**Rattus norvegicus Tubulin beta chain (Tubb6)**

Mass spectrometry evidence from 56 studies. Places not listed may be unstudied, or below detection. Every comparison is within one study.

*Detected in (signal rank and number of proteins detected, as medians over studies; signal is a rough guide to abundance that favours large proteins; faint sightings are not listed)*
* trigeminal ganglion: no. 29 of 4800 (1 study)
* spinal cord: no. 72 of 6700 (2 studies, 63 to 81)
* INS-1E cells: no. 95 of 10000 (1 study)
* periodontal ligament: no. 42 of 600 (1 study)
* PC12 cells: no. 160 of 3700 (2 studies, 12 to 310)
* cardiac fibroblasts: no. 140 of 2800 (1 study)
* cardiomyocytes: no. 200 of 4000 (3 studies, 64 to 770)
* brain: no. 220 of 3300 (3 studies, 150 to 780)
* astrocytes: no. 200 of 2200 (2 studies, 190 to 210)
* Sertoli cells: no. 320 of 4400 (1 study)
* cortical neurons: no. 420 of 4700 (1 study)
* medial amygdala: no. 480 of 4500 (1 study)
* RCS cells: no. 470 of 3400 (1 study)
* C6 cells: no. 240 of 770 (1 study)
* bone marrow mesenchymal stromal cells: no. 740 of 7300 (1 study)
* ovary: no. 430 of 2400 (1 study)
* cultured neuronal cells: no. 740 of 6300 (1 study)
* spermatids: no. 620 of 4200 (1 study)
* biotube graft: no. 380 of 1600 (1 study)
* skeletal muscle: no. 580 of 3400 (1 study)
* cerebellar white matter: no. 700 of 4900 (1 study)
* spermatocytes: no. 700 of 4300 (1 study)
* NR8383 cells: no. 880 of 6000 (1 study)
* cochlea: no. 520 of 2000 (1 study)
* neocortex: no. 780 of 3300 (1 study)
* colon: no. 680 of 1800 (1 study)
* cerebellum molecular layer: no. 1300 of 5100 (1 study)
* heart primordium: no. 1600 of 7200 (1 study)
* primitive heart tube: no. 1700 of 7100 (1 study)
* kidney: no. 1400 of 5100 (3 studies, 1300 to 2500)
* heart: no. 1200 of 3300 (4 studies, 660 to 4300)
* neurointermediate lobe of pituitary: no. 1800 of 7400 (2 studies, 1500 to 2200)
* hippocampus: no. 1800 of 5600 (5 studies, 810 to 2400)
* testis: no. 1600 of 4400 (2 studies, 1200 to 2100)
* atrial cardiomyocytes: no. 1600 of 4400 (1 study)
* cardiomyocyte-neuron co-culture: no. 1400 of 2500 (1 study)
* primary hepatocytes: no. 1300 of 2200 (1 study)
* frontal cortex: no. 2200 of 5800 (2 studies, 1100 to 3400)
* heart left ventricle: no. 1600 of 2800 (1 study)
* thymus: no. 1900 of 3800 (1 study)
* submandibular gland: no. 2300 of 4700 (1 study)
* R28 cells: no. 2500 of 4200 (1 study)
* lung: no. 3600 of 7600 (2 studies, 610 to 6600)
* left atrium: no. 3500 of 5600 (1 study)
* right atrium: no. 3600 of 5700 (1 study)
* left ventricle: no. 3600 of 5400 (1 study)
* glomerulus: no. 4200 of 6200 (1 study)

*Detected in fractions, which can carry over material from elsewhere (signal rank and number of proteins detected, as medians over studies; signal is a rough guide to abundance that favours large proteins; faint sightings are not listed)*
* liver, microsomes: no. 40 of 5400 (1 study)
* INS-1E cells, cytoplasm: no. 51 of 6800 (1 study)
* INS-1E cells, nucleus: no. 180 of 9300 (1 study)
* INS-1E cells, membranes: no. 350 of 9300 (1 study)
* L6 myoblasts, membranes: no. 560 of 6200 (1 study)

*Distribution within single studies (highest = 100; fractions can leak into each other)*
* skeletal muscle 100, lung 89, kidney 40, testis 20
* fractions of INS-1E cells: cytoplasm 100, nucleus 43, whole 36, membranes 13

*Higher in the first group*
* 3 days of differentiation vs undifferentiated myoblasts — membrane-enriched fraction of rat L6 myoblast cell line differentiated into myotubes — 1.6-fold (n=3)
* 7-day myotubes vs undifferentiated myoblasts — membrane-enriched fraction of rat L6 myoblast cell line differentiated into myotubes — 1.8-fold (n=3)

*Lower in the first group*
* NHE6 knockout vs wild type — hippocampus of 8.5-month-old male rats — 1.4-fold (n=7)

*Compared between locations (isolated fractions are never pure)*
* defect callus with scaffold vs contralateral bone, non-diabetic rats, 21 days — femoral bone tissue of rats — 1.9-fold higher (n=4)
* defect callus with scaffold vs contralateral bone, diabetic rats, 21 days — femoral bone tissue of rats — 1.9-fold higher (n=4)
* cytoplasm vs total lysate — Rattus norvegicus INS-1E cells — 2.2-fold higher (n=3)
* membrane fraction vs total lysate — Rattus norvegicus INS-1E cells — 3.3-fold lower (n=3)
* lung vs kidney — Rattus norvegicus — 2.1-fold higher (n=4)
* leg muscle vs kidney — Rattus norvegicus — 2.7-fold higher (n=4)
* testis vs kidney — Rattus norvegicus — 1.9-fold lower (n=4)